Title: TG 18:2_18:1_18:4

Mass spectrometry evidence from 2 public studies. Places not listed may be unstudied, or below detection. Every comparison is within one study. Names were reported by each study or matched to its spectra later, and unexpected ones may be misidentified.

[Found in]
* blood plasma (Homo sapiens)  1 study
* lung (Mus musculus)  1 study
* lung (Mus musculus with Mycobacterium tuberculosis)  1 study

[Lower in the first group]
* lung of adult female BALB/c mice; 12 weeks after Mycobacterium tuberculosis infection vs uninfected: 2.1× (n=5)